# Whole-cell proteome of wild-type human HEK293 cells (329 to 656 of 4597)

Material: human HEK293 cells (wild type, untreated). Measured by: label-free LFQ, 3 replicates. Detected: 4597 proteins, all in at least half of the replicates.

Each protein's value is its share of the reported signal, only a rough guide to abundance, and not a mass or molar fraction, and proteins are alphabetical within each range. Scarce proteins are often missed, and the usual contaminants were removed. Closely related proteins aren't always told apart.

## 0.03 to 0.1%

- AARS1
- ABCE1
- ABCF1
- ACAT1
- ACOT7
- ACTR1A
- ADSL
- ADSS2
- AIFM1
- ALDH7A1
- ALYREF
- ANP32A
- ANP32B
- ANP32E
- ANXA6
- AP1B1
- APEX1
- APRT
- ATAD3A
- ATP2A2
- ATP5F1C
- ATP5PO
- ATP6V1A
- BANF1
- BCLAF1
- BOLA2
- BRIX1
- BTF3
- CALU
- CAP1
- CAPZA1
- CAPZB
- CBR1
- CBX3
- CCAR2
- CHD4
- CHORDC1
- CKAP5
- CLIC1
- COPB1
- COX4I1
- CPNE3
- CSDE1
- CSNK2A1/CSNK2A3
- DDOST
- DDT/DDTL
- DDX46
- DDX6
- DEK
- DIS3
- DNM1L
- DSP
- ECHS1
- EEF1D
- EIF1AX/EIF1AY
- EIF2S1
- EIF3D
- EIF3E
- EIF3G
- EIF3L
- EIF5B
- EIF6
- ELAC2
- ELAVL1
- ERH
- ETF1
- ETFA
- EZR
- FABP5
- FARSB
- FAU
- FKBP3
- FLNB
- FUS
- GARS1
- GLRX3
- GMPS
- GNL3
- GSPT1
- GSR
- GSTO1
- GTPBP4
- H3-7
- HADHA
- HARS1
- HDGF
- HDLBP
- HEATR1
- HMGB2
- HNRNPA0
- HNRNPUL1
- HSD17B10
- HSD17B4
- HSP90AB2P
- HUWE1
- HYOU1
- IDE
- IMMT
- IPO4
- IPO7
- IQGAP1
- IRS4
- KARS1
- KHDRBS1
- KIF5B
- KRT19
- LAP3
- LCP1
- LMNA
- LONP1
- LRRC47
- LUC7L2
- MAGOHB
- MAPRE1
- MAT2A
- MCM2
- MCM3
- MCM5
- MCM6
- MCM7
- MDH1
- MTPN
- MTREX
- MYL12A/MYL12B/MYL9
- NAA15
- NAMPT
- NARS1
- NDRG1
- NOP56
- NOP58
- NUDT5
- NUTF2
- OLA1
- OTUB1
- PABPC4
- PCMT1
- PDCD6IP
- PPP2CA
- PPP2R2A
- PRKCSH
- PRMT5
- PRPS1
- PSMA2
- PSMA4
- PSMA5
- PSMA6
- PSMB1
- PSMB2
- PSMC1
- PSMC2
- PSMC3
- PSMC4
- PSMC5
- PSMC6
- PSMD12
- PSMD13
- PSMD3
- PSMD6
- PUF60
- PYGL
- QARS1
- RAB11B
- RAB7A
- RANBP2
- RBBP4
- RBMX
- RCC1
- RHOA
- RPL14
- RPL19
- RPL21
- RPL28
- RPL31
- RPL34
- RPL35
- RPL35A
- RPN2
- RPS15
- RPS21
- RPS23
- RPS26
- RPS27
- RPS29
- RRM1
- RRP12
- RTCB
- SAE1
- SARS1
- SDHA
- SERPINH1
- SF3A1
- SF3A3
- SF3B2
- SLC25A3
- SLC3A2
- SMC1A
- SMC2
- SMC3
- SMC4
- SNRNP70
- SNRPD1
- SNRPD2
- SNRPD3
- SNRPN/SNRPB
- SOD1
- SRM
- SRRM2
- SRSF7
- SRSF9
- SUB1
- SUPT5H
- TALDO1
- TFRC
- TLN1
- TMPO
- TNPO1
- TOP1
- TOP2A
- TPM3
- TPM4
- TPP2
- TPR
- TPT1
- TTLL12
- TUBB8
- TXNDC5
- U2AF1/U2AF1L4
- U2AF2
- UBE2L3/UBE2L5
- UBE2N/UBE2NL
- UPF1
- UQCRC1
- UQCRC2
- USP5
- USP9X
- VDAC3
- WARS1
- WDR1
- XPO5
- XRN2
- YBX1
- YWHAB
- YWHAQ

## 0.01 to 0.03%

- ACAT2
- ACTN1
- ACTR3
- AHSA1
- AIMP1
- AKR1A1
- ALDH9A1
- API5
- ATP1B3
- BAG2
- BLMH
- BSG
- BUB3
- CAPRIN1
- CDC42
- CKAP4
- CLIC4
- COPB2
- COX5A
- CYB5R3
- DCTN1
- DCTN2
- DDX18
- DHX30
- DIAPH1
- DNM2
- DNMT1
- DPYSL2
- DUT
- ECH1
- ECPAS
- EIF3F
- EIF3K
- EIF3M
- EIF4B
- ETFB
- FARSA
- FDPS
- FEN1
- FKBP1A
- G6PD
- GEMIN5
- GK/GK3
- GOT1
- HK1
- HNRNPH3
- IDH3A
- KRT18
- MAP1B
- MDN1
- MRTO4
- NCAPD2
- NOP2
- NUDT21
- NUP155
- PDCD11
- PDLIM1
- PGAM5
- PGRMC1
- PSIP1
- PSMD7
- PSME3
- RAC1
- RAP1B/RAP1BL
- RBM39
- RECQL
- RNH1
- RPA1
- RPA2
- RPS28
- RRP1B
- RTRAF
- SALL2
- SLC25A6
- SMARCA5
- SNU13
- SRSF2
- SSBP1
- STUB1
- SULT1A1/SULT1A2
- SUMO2/SUMO4
- TIMM50
- TUBB2B
- VPS35
- ZFR